**Male fetal rat liver steroids under maternal marginal zinc deficiency with DEHP**

Male fetuses came from Sprague-Dawley dams fed a marginally zinc-deficient diet plus di(2-ethylhexyl) phthalate (DEHP), or from dams on a control diet. Their livers were measured with a targeted LC-MS/MS steroid panel that also includes mono(2-ethylhexyl) phthalate (MEHP), the main DEHP metabolite.

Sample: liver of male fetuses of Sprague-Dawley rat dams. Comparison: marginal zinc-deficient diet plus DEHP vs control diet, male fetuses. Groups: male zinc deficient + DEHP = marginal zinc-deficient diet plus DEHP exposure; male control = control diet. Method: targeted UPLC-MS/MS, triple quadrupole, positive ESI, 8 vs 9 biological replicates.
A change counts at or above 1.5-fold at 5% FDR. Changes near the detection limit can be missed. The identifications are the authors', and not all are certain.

Of 15 compounds tested, 1 was higher and none lower in “male zinc deficient + DEHP” than in “male control”.

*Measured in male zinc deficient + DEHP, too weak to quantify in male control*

| Compound | Replicates detected |
| --- | --- |
| Mono(2-ethylhexyl) phthalate | 8/8 |

MEHP is higher, and it was not detected in fetuses of control dams. Since two interventions were combined, any effect cannot be assigned to zinc shortage or to DEHP separately.